## Schizosaccharomyces pombe SPBC725.01 Aspartate aminotransferase, mitochondrial

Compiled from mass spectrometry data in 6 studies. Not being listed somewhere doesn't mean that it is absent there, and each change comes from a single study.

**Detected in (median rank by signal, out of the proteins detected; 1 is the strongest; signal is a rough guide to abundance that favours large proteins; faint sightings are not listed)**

cultured cells — rank 440 of 1800 (4 studies, 320 to 640)

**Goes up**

phosphate-free medium for 8 h vs before starvation — Schizosaccharomyces pombe whole-cell lysates — 1.4-fold
phosphate-free medium for 12 h vs before starvation — Schizosaccharomyces pombe whole-cell lysates — 1.5-fold
phosphate-free medium for 24 h vs before starvation — Schizosaccharomyces pombe whole-cell lysates — 1.7-fold
phosphate starvation for 12 h vs phosphate-replete medium — culture medium of Schizosaccharomyces pombe cells grown in defined synthetic medium for 12 h — 4.2-fold (n=3)

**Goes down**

thiamine (5 h, slp1 repression) vs 0 h — fission yeast p41-nmt1:slp1 cells grown in EMM — 1.5-fold (n=4)
thiamine (6 h, slp1 repression) vs 0 h — fission yeast p41-nmt1:slp1 cells grown in EMM — 1.9-fold (n=4)